Flavobacterium johnsoniae Thioredoxin family protein (Fjoh_0571)

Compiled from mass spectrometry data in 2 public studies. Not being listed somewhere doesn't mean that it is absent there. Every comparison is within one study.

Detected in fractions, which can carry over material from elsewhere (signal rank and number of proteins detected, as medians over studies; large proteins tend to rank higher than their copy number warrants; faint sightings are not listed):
- cultured cells, soluble fraction | #130 of 2400 (1 study)
- cultured cells, membranes | #130 of 1800 (1 study)
- cultured cells, outer membrane | #160 of 1800 (1 study)
- cultured cells, culture medium | #280 of 1200 (1 study)